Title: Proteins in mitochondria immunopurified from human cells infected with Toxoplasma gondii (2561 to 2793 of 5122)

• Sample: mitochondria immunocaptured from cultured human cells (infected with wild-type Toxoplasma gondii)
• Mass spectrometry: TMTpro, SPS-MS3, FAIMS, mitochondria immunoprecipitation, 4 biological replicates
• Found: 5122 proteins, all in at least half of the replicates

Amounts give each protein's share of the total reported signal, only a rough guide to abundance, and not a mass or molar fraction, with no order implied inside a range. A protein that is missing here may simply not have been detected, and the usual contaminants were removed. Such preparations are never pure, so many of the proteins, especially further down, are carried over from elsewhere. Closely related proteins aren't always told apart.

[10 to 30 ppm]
symbol	description	organism
AAAS	Aladin	Homo sapiens
ABHD10	Palmitoyl-protein thioesterase ABHD10, mitochondrial	Homo sapiens
ACAT2	Acetyl-CoA acetyltransferase, cytosolic	Homo sapiens
AGRN	Agrin	Homo sapiens
AHNAK2	Protein AHNAK2	Homo sapiens
ANTKMT	Adenine nucleotide translocase lysine N-methyltransferase	Homo sapiens
ANTXR1	Anthrax toxin receptor 1	Homo sapiens
APEX1	DNA repair nuclease/redox regulator APEX1	Homo sapiens
ARHGAP17	Rho GTPase-activating protein 17	Homo sapiens
ARHGEF17	Rho guanine nucleotide exchange factor 17	Homo sapiens
ATF7	Cyclic AMP-dependent transcription factor ATF-7	Homo sapiens
ATL3	Atlastin GTPase 3	Homo sapiens
B2M	Beta-2-microglobulin	Homo sapiens
BAG1	BAG family molecular chaperone regulator 1	Homo sapiens
BAG3	BAG family molecular chaperone regulator 3	Homo sapiens
BCL7C	B-cell CLL/lymphoma 7 protein family member C	Homo sapiens
BIRC5	Baculoviral IAP repeat-containing protein 5	Homo sapiens
C8orf33	UPF0488 protein C8orf33	Homo sapiens
CALM3/CALM2/CALM1	Calmodulin-3	Homo sapiens
CAMK2D	Calcium/calmodulin-dependent protein kinase type II subunit delta	Homo sapiens
CAPZA2	F-actin-capping protein subunit alpha-2	Homo sapiens
CASC3	Protein CASC3	Homo sapiens
CAVIN3	Caveolae-associated protein 3	Homo sapiens
CBFB	Core-binding factor subunit beta	Homo sapiens
CBX2	Chromobox protein homolog 2	Homo sapiens
CCDC167	Coiled-coil domain-containing protein 167	Homo sapiens
CCNK	Cyclin-K	Homo sapiens
CD2AP	CD2-associated protein	Homo sapiens
CDKAL1	Threonylcarbamoyladenosine tRNA methylthiotransferase	Homo sapiens
CDKN2AIP	CDKN2A-interacting protein	Homo sapiens
CELF1	CUGBP Elav-like family member 1	Homo sapiens
CEP72	Centrosomal protein of 72 kDa	Homo sapiens
CEP78	Centrosomal protein of 78 kDa	Homo sapiens
CEP95	Centrosomal protein of 95 kDa	Homo sapiens
CKAP5	Cytoskeleton-associated protein 5	Homo sapiens
CLASP2	CLIP-associating protein 2	Homo sapiens
CLPTM1	Putative lipid scramblase CLPTM1	Homo sapiens
COPA	Coatomer subunit alpha	Homo sapiens
COPG1	Coatomer subunit gamma-1	Homo sapiens
COPS8	COP9 signalosome complex subunit 8	Homo sapiens
COQ8B	Atypical kinase COQ8B, mitochondrial	Homo sapiens
CORO1C	Coronin-1C	Homo sapiens
CRIM1	Cysteine-rich motor neuron 1 protein	Homo sapiens
CSDE1	Cold shock domain-containing protein E1	Homo sapiens
CSPP1	Centrosome and spindle pole-associated protein 1	Homo sapiens
CTSB	Cathepsin B	Homo sapiens
CTTN	Src substrate cortactin	Homo sapiens
DAB2IP	Disabled homolog 2-interacting protein	Homo sapiens
DARS1	Aspartate--tRNA ligase, cytoplasmic	Homo sapiens
DBI	Acyl-CoA-binding protein	Homo sapiens
DCTN1	Dynactin subunit 1	Homo sapiens
DEGS1	Sphingolipid delta(4)-desaturase DES1	Homo sapiens
DENR	Density-regulated protein	Homo sapiens
DNAJC8	DnaJ homolog subfamily C member 8	Homo sapiens
DNER	Delta and Notch-like epidermal growth factor-related receptor	Homo sapiens
EIF2B3	Translation initiation factor eIF2B subunit gamma	Homo sapiens
EIF2B4	Translation initiation factor eIF2B subunit delta	Homo sapiens
EIF5	Eukaryotic translation initiation factor 5	Homo sapiens
EIF5A/EIF5A2/EIF5AL1	Eukaryotic translation initiation factor 5A-1	Homo sapiens
EMC9	ER membrane protein complex subunit 9	Homo sapiens
EMG1	Ribosomal RNA small subunit methyltransferase NEP1	Homo sapiens
EPHB4	Ephrin type-B receptor 4	Homo sapiens
ERBIN	Erbin	Homo sapiens
ERGIC2	Endoplasmic reticulum-Golgi intermediate compartment protein 2	Homo sapiens
ESS2	Splicing factor ESS-2 homolog	Homo sapiens
EWSR1	RNA-binding protein EWS	Homo sapiens
FAR1	Fatty acyl-CoA reductase 1	Homo sapiens
FAT4	Protocadherin Fat 4	Homo sapiens
FGFR1OP2	FGFR1 oncogene partner 2	Homo sapiens
FKBP4	Peptidyl-prolyl cis-trans isomerase FKBP4	Homo sapiens
FOXL2	Forkhead box protein L2	Homo sapiens
FSCN1	Fascin	Homo sapiens
FUT8	Alpha-(1,6)-fucosyltransferase	Homo sapiens
FXR2	RNA-binding protein FXR2	Homo sapiens
FYTTD1	UAP56-interacting factor	Homo sapiens
GAP45	GAP45 protein	Toxoplasma gondii
GNAI2	Guanine nucleotide-binding protein G(i) subunit alpha-2	Homo sapiens
GNAI3	Guanine nucleotide-binding protein G(i) subunit alpha-3	Homo sapiens
GNG10	Guanine nucleotide-binding protein G(I)/G(S)/G(O) subunit gamma-10	Homo sapiens
GPR107	Protein GPR107	Homo sapiens
GSTP1	Glutathione S-transferase P	Homo sapiens
GTF2H5	General transcription factor IIH subunit 5	Homo sapiens
HIP1	Huntingtin-interacting protein 1	Homo sapiens
HOXD8	Homeobox protein Hox-D8	Homo sapiens
IGFBP4	Insulin-like growth factor-binding protein 4	Homo sapiens
ILVBL	2-hydroxyacyl-CoA lyase 2	Homo sapiens
ITGA1	Integrin alpha-1	Homo sapiens
ITPR1	Inositol 1,4,5-trisphosphate-gated calcium channel ITPR1	Homo sapiens
KANSL1	KAT8 regulatory NSL complex subunit 1	Homo sapiens
KLF13	Krueppel-like factor 13	Homo sapiens
LAMTOR1	Ragulator complex protein LAMTOR1	Homo sapiens
LTBR	Tumor necrosis factor receptor superfamily member 3	Homo sapiens
MAN1A2	Mannosyl-oligosaccharide 1,2-alpha-mannosidase IB	Homo sapiens
MAPRE1	Microtubule-associated protein RP/EB family member 1	Homo sapiens
MARCHF5	E3 ubiquitin-protein ligase MARCHF5	Homo sapiens
MED21	Mediator of RNA polymerase II transcription subunit 21	Homo sapiens
MFSD6	Major facilitator superfamily domain-containing protein 6	Homo sapiens
MIGA2	Mitoguardin 2	Homo sapiens
MIS18BP1	Mis18-binding protein 1	Homo sapiens
MOSPD2	Motile sperm domain-containing protein 2	Homo sapiens
MPV17L2	Mpv17-like protein 2	Homo sapiens
MRPL37	Large ribosomal subunit protein mL37	Homo sapiens
MYCBP2	E3 ubiquitin-protein ligase MYCBP2	Homo sapiens
MYNN	Myoneurin	Homo sapiens
NCBP2AS2	Protein NCBP2AS2	Homo sapiens
NEDD1	Protein NEDD1	Homo sapiens
NFKBIL1	NF-kappa-B inhibitor-like protein 1	Homo sapiens
NOM1	Nucleolar MIF4G domain-containing protein 1	Homo sapiens
NOP9	Nucleolar protein 9	Homo sapiens
NPAT	Protein NPAT	Homo sapiens
NUDCD2	NudC domain-containing protein 2	Homo sapiens
NUP42	Nucleoporin NUP42	Homo sapiens
P3H2	Prolyl 3-hydroxylase 2	Homo sapiens
PAICS	Bifunctional phosphoribosylaminoimidazole carboxylase/phosphoribosylaminoimidazole succinocarboxamide synthetase	Homo sapiens
PARS2	Probable proline--tRNA ligase, mitochondrial	Homo sapiens
PBRM1	Protein polybromo-1	Homo sapiens
PCIF1	mRNA (2'-O-methyladenosine-N(6)-)-methyltransferase	Homo sapiens
PCYT1A	Choline-phosphate cytidylyltransferase A	Homo sapiens
PFDN1	Prefoldin subunit 1	Homo sapiens
PIGT	GPI-anchor transamidase component PIGT	Homo sapiens
POLR2L	DNA-directed RNA polymerases I, II, and III subunit RPABC5	Homo sapiens
POM121C	Nuclear envelope pore membrane protein POM 121C	Homo sapiens
PPFIA1	Liprin-alpha-1	Homo sapiens
PREPL	Prolyl endopeptidase-like	Homo sapiens
PRR11	Proline-rich protein 11	Homo sapiens
PTGFRN	Prostaglandin F2 receptor negative regulator	Homo sapiens
RAB34	Ras-related protein Rab-34, isoform NARR	Homo sapiens
RAB3GAP1	Rab3 GTPase-activating protein catalytic subunit	Homo sapiens
RAI1	Retinoic acid-induced protein 1	Homo sapiens
RANBP6	Ran-binding protein 6	Homo sapiens
RBM3	RNA-binding protein 3	Homo sapiens
RFX5	DNA-binding protein RFX5	Homo sapiens
RPL36AL	Ribosomal protein eL42-like	Homo sapiens
RSBN1L	Lysine-specific demethylase RSBN1L	Homo sapiens
SCAF8	SR-related and CTD-associated factor 8	Homo sapiens
SDCCAG8	Serologically defined colon cancer antigen 8	Homo sapiens
SELENOF	Selenoprotein F	Homo sapiens
SELENOM	Selenoprotein M	Homo sapiens
SETX	Probable helicase senataxin	Homo sapiens
SF3A3	Splicing factor 3A subunit 3	Homo sapiens
SFXN4	Sideroflexin-4	Homo sapiens
SGTA	Small glutamine-rich tetratricopeptide repeat-containing protein alpha	Homo sapiens
SIL1	Nucleotide exchange factor SIL1	Homo sapiens
SIRT3	NAD-dependent protein deacetylase sirtuin-3, mitochondrial	Homo sapiens
SLC16A3	Monocarboxylate transporter 4	Homo sapiens
SLU7	Pre-mRNA-splicing factor SLU7	Homo sapiens
SNRPA1	U2 small nuclear ribonucleoprotein A'	Homo sapiens
SPATA20	Spermatogenesis-associated protein 20	Homo sapiens
SPCS2	Signal peptidase complex subunit 2	Homo sapiens
SPTBN5	Spectrin beta chain, non-erythrocytic 5	Homo sapiens
SRCAP	Helicase SRCAP	Homo sapiens
SRP72	Signal recognition particle subunit SRP72	Homo sapiens
STK3	Serine/threonine-protein kinase 3	Homo sapiens
STX18	Syntaxin-18	Homo sapiens
STX6	Syntaxin-6	Homo sapiens
STXBP3	Syntaxin-binding protein 3	Homo sapiens
SUMF1	Formylglycine-generating enzyme	Homo sapiens
SUPT4H1	Transcription elongation factor SPT4	Homo sapiens
TAF1/TAF1L	Transcription initiation factor TFIID subunit 1	Homo sapiens
TAF5	Transcription initiation factor TFIID subunit 5	Homo sapiens
TCF7/LEF1	Transcription factor 7	Homo sapiens
TENT4B	Terminal nucleotidyltransferase 4B	Homo sapiens
TEX264	Testis-expressed protein 264	Homo sapiens
TFPI2	Tissue factor pathway inhibitor 2	Homo sapiens
TGFB1	Transforming growth factor beta-1 proprotein	Homo sapiens
TGGT1_200250	Microneme protein MIC17A	Toxoplasma gondii
TGGT1_201780	Microneme protein MIC2	Toxoplasma gondii
TGGT1_209850	RNA recognition motif-containing protein	Toxoplasma gondii
TGGT1_211460	Uncharacterized protein	Toxoplasma gondii
TGGT1_216055	Uncharacterized protein	Toxoplasma gondii
TGGT1_216670	FUSE-binding protein 2 / KH-type splicing regulatory protein	Toxoplasma gondii
TGGT1_216860	RNA helicase	Toxoplasma gondii
TGGT1_219320	acid phosphatase	Toxoplasma gondii
TGGT1_220270	Alveolin domain containing intermediate filament IMC6	Toxoplasma gondii
TGGT1_224060	protein disulfide-isomerase	Toxoplasma gondii
TGGT1_227810	Rhoptry kinase family protein ROP11 (Incomplete catalytic triad)	Toxoplasma gondii
TGGT1_232280	Immune mapped protein 2 N-terminal domain-containing protein	Toxoplasma gondii
TGGT1_237015	Transmembrane protein	Toxoplasma gondii
TGGT1_237500	Protein phosphatase 2C domain-containing protein	Toxoplasma gondii
TGGT1_239010	Uncharacterized protein	Toxoplasma gondii
TGGT1_249780	Cyclic phosphodiesterase-like protein	Toxoplasma gondii
TGGT1_251600	Putative IMP4 family U3 small nucleolar ribonucleoprotein (snoRNP)	Toxoplasma gondii
TGGT1_256970	H(+)-transporting two-sector ATPase	Toxoplasma gondii
TGGT1_257160	Uncharacterized protein	Toxoplasma gondii
TGGT1_258410	Photosensitized INA-labeled protein PHIL1	Toxoplasma gondii
TGGT1_259260	Membrane protein FtsH1	Toxoplasma gondii
TGGT1_259630	Uncharacterized protein	Toxoplasma gondii
TGGT1_260260	Ribosomal protein RPP1	Toxoplasma gondii
TGGT1_262560	Transmembrane protein	Toxoplasma gondii
TGGT1_263070	non-specific serine/threonine protein kinase	Toxoplasma gondii
TGGT1_263520	Microtubule associated protein SPM1	Toxoplasma gondii
TGGT1_265330	Putative cell-cycle-associated protein kinase GSK	Toxoplasma gondii
TGGT1_266460	Putative small ubiquitin family modifier	Toxoplasma gondii
TGGT1_268760	Uncharacterized protein	Toxoplasma gondii
TGGT1_270360	Uncharacterized protein	Toxoplasma gondii
TGGT1_274070	ThiF family protein	Toxoplasma gondii
TGGT1_275480	Myb family DNA-binding domain-containing protein	Toxoplasma gondii
TGGT1_294430	Protein SDA1	Toxoplasma gondii
TGGT1_294670	Eukaryotic translation initiation factor 3 subunit G	Toxoplasma gondii
TGGT1_299050	Ribosomal protein RPL17	Toxoplasma gondii
TGGT1_308890	Transcription elongation factor SPT6	Toxoplasma gondii
TGGT1_309760	Uncharacterized protein	Toxoplasma gondii
TGGT1_318440	Helicase associated domain (Ha2) protein	Toxoplasma gondii
TGGT1_320210	Pre-mRNA-processing factor 19	Toxoplasma gondii
TGGT1_321680	Hyaluronan/mRNA-binding protein domain-containing protein	Toxoplasma gondii
THOC2	THO complex subunit 2	Homo sapiens
TKT	Transketolase	Homo sapiens
TLN1	Talin-1	Homo sapiens
TMEM223	Transmembrane protein 223	Homo sapiens
TOPORS	E3 ubiquitin-protein ligase Topors	Homo sapiens
TPM1	Tropomyosin 1	Homo sapiens
TRIM2	Tripartite motif-containing protein 2	Homo sapiens
TRIM3	Tripartite motif-containing protein 3	Homo sapiens
TTN	Titin	Homo sapiens
TWF1	Twinfilin-1	Homo sapiens
TXLNA	Alpha-taxilin	Homo sapiens
TXN2	Thioredoxin, mitochondrial	Homo sapiens
U2AF1	Splicing factor U2AF 35 kDa subunit	Homo sapiens
U2SURP	U2 snRNP-associated SURP motif-containing protein	Homo sapiens
UBAP2	Ubiquitin-associated protein 2	Homo sapiens
UBQLN4	Ubiquilin-4	Homo sapiens
USE1	Vesicle transport protein USE1	Homo sapiens
USP36	Ubiquitin carboxyl-terminal hydrolase 36	Homo sapiens
VEZT	Vezatin	Homo sapiens
YEATS4	YEATS domain-containing protein 4	Homo sapiens
YLPM1	YLP motif-containing protein 1	Homo sapiens
ZDHHC20	Palmitoyltransferase ZDHHC20	Homo sapiens
ZDHHC5	Palmitoyltransferase ZDHHC5	Homo sapiens
ZNF320/ZNF813/ZNF28/…	Zinc finger protein 320	Homo sapiens
ZNF326	DBIRD complex subunit ZNF326	Homo sapiens
ZNF580	Zinc finger protein 580	Homo sapiens
ZNF598	E3 ubiquitin-protein ligase ZNF598	Homo sapiens
ZNF696	Zinc finger protein 696	Homo sapiens